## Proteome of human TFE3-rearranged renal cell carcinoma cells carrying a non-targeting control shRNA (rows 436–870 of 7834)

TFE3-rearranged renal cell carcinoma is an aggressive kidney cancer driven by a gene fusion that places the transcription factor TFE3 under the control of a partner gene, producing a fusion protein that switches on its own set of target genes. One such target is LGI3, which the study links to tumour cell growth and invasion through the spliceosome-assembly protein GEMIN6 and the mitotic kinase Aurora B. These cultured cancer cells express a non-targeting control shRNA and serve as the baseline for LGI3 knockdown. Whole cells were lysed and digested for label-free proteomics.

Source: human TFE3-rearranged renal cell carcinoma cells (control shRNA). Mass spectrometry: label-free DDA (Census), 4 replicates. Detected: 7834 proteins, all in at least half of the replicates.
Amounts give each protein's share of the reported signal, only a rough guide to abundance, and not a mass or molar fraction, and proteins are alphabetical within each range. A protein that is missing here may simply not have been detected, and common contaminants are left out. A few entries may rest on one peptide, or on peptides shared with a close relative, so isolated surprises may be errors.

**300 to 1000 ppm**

- AACS
- AARS1
- ABCC10
- ABCF1
- ACAD9
- ACIN1
- ACSL1
- ACTR3
- ADAR
- ADD1
- AFDN
- AHCY
- AK2
- ALDH7A1
- ANKHD1
- ANKRD11
- ANXA6
- AP1B1
- APMAP
- ARF1
- ARF4
- ASPH
- ATAD3B
- ATP2A3
- ATP2B1
- ATP5F1C
- ATP5MG
- ATP5PB
- ATP5PF
- BAG2
- BCLAF1
- BLTP3A
- BPTF
- C1QBP
- CAPZB
- CAST
- CAT
- CCDC186
- CCT5
- CDC5L
- CEP250
- CFL2
- CHD2
- CHD4
- CHMP4A
- CLINT1
- CLTCL1
- CNP
- COIL
- COPB2
- CSE1L
- CTNNB1
- CTNND1
- CTR9
- CTSB
- DDB1
- DDX1
- DDX27
- DDX39B
- DDX3Y
- DHX15
- DLST
- ECE1
- ECH1
- EEF1G
- EIF2S1
- EIF3A
- EIF3B
- EIF3H
- EIF4A1
- EIF4A2
- EIF4A3
- EIF5A
- ELAVL1
- EP400
- EPPK1
- ERLIN2
- ESYT1
- ETFB
- FLOT1
- FUBP3
- FUS
- GCC2
- GFM1
- GHITM
- GIGYF2
- GLUD2
- GNAI2
- GNB4
- GOLGA3
- GRN
- GSTP1
- H1-1
- H1-6
- H3-5
- HLA-B
- HNRNPH2
- HSP90B2P
- HSPA4L
- HSPH1
- IARS2
- IKBIP
- ILF2
- INF2
- KHDRBS1
- KIAA1217
- KMT2A
- LAMA5
- LARS1
- LASP1
- LCP1
- LMAN1
- LMO7
- LRP1
- LUZP1
- MAP7D3
- MARS1
- MAVS
- MCM5
- MDC1
- MDN1
- MIA3
- MOV10
- MT1E
- MXRA7
- MYH1
- MYH6
- MYL12A
- MYL9
- MYO1B
- MYO5A
- NACA
- NASP
- NAV1
- NDUFS1
- NEFH
- NEFM
- NELFE
- NME1
- NMES1
- NOLC1
- NOMO1
- NOMO2
- NOMO3
- NOP56
- NOP58
- NPC2
- NUP155
- NUP214
- NUP93
- OAT
- OGDH
- OPA1
- PABPC1
- PALM2AKAP2
- PARD3
- PCNT
- PDCD11
- PDHB
- PHGDH
- PLS3
- PLXNB2
- PML
- PPP1R12A
- PRDX2
- PRPF19
- PRPF40A
- PRRC2C
- PSMA1
- PSMC2
- PSMD1
- PSPC1
- PTBP1
- PTBP3
- PTK7
- PTMA
- PTPRK
- QARS1
- RAB2A
- RAB6A
- RAC1
- RAC2
- RAC3
- RACK1
- RAD50
- RAN
- RAP1A
- RAP1B
- RCN1
- RDX
- RGPD3
- RGPD4
- RGPD8
- RNF20
- RPL13AP3
- RPL14
- RPL19
- RPL22
- RPL23
- RPL27A
- RPL29
- RPL34
- RPL7
- RPRD2
- RPS11
- RPS2
- RPS21
- RPS28
- RPS4Y2
- RPS8
- RPSA
- SAFB
- SAFB2
- SARNP
- SEPTIN9
- SF3B3
- SLC16A3
- SLC25A24
- SLC25A31
- SMARCA1
- SMARCA5
- SMARCC2
- SMC2
- SNRPA
- SNRPD2
- SON
- SPTBN2
- SRPRB
- SRRM1
- SRSF7
- SRSF9
- SSBP1
- ST13
- ST13P5
- STAG2
- STMN1
- STT3B
- TAF15
- TALDO1
- TARDBP
- TCP1
- THOC2
- TJP1
- TMF1
- TMX1
- TOMM70
- TOP2B
- TOR1AIP1
- TP53
- TPX2
- TRIP11
- TRRAP
- TUBAL3
- TUBB8B
- TYMP
- UBAP2L
- UBR4
- UCHL1
- UGGT1
- UGGT2
- UQCRC1
- USO1
- UTRN
- VAMP2
- VAMP3
- VARS1
- VCAM1
- VDAC3
- WARS1
- WFS1
- YARS1
- ZMYND8
- ZNF622

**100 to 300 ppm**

- ACSL3
- ACSL4
- ACTN2
- ACTN3
- AFF4
- ANK2
- ANXA5
- AP2M1
- ARCN1
- ARHGAP29
- ATP2B4
- ATP5PD
- ATP6V0A2
- ATRX
- BAZ1B
- CAPZA1
- CCAR1
- CCAR2
- CCT6A
- CD63
- CHAMP1
- CLIP1
- CNN2
- COL1A1
- COX5A
- CPSF7
- CSK
- CTSA
- CTSZ
- DAD1
- DCAF8
- DCTN1
- DDX18
- DEK
- DHCR24
- DHX30
- DIABLO
- DNAJC10
- DNAJC7
- ECHS1
- ECPAS
- EGFR
- EIF5B
- EMD
- EPHA2
- EPS15L1
- ERP44
- FBN1
- FH
- FNDC3B
- FXR2
- FYCO1
- GARS1
- GIT1
- GLB1
- GOLGA2
- GTF2I
- GTPBP4
- HDGF
- HIVEP1
- HNRNPF
- HNRNPUL1
- HSD17B12
- HSDL2
- ITPR3
- L1CAM
- LACTB
- LIG3
- LMAN2
- MCM3
- MDH1
- ME2
- MICAL2
- MRPS12
- MRPS22
- MSH6
- MT1A
- MT1F
- MTA2
- MTHFD1
- MVP
- MYH4
- MYH7
- NAT10
- NEFL
- NF1
- NIBAN1
- NPLOC4
- NUP133
- OXCT1
- PABPC4
- PARK7
- PDS5A
- PGAM1
- PGAM5
- PHF3
- PLIN3
- PMPCB
- PNPT1
- POLR2A
- PPIF
- PPP2R1A
- PRDX3
- PRDX6
- PRMT5
- PRPF3
- PSMA5
- PSMD2
- PSME1
- PYGL
- RAB10
- RAB11B
- RAB14
- RAB32
- RANGAP1
- RARS1
- RCC1
- RGPD5
- RHOG
- ROCK1
- ROCK2
- RPL11
- RPL18A
- RPL26
- RPL30
- RPL8
- RPS13
- RUVBL1
- RUVBL2
- SART1
- SCFD1
- SEC61A2
- SERPINH1
- SFXN1
- SLC1A5
- SLC25A11
- SLC7A5
- SLTM
- SMARCA4
- SMU1
- SRP72
- SRSF4
- SRSF6
- SSB
- STAT1
- SUCLG2
- SUMO2
- SUMO4
- SYNM
- TLN2
- TMEM109
- TNRC6A
- TPD52L2
- UQCRFS1
- VAPA
- VPS13A
- XPC
- XRN1
- XRN2
- YLPM1
- ZC3H13
- ZFR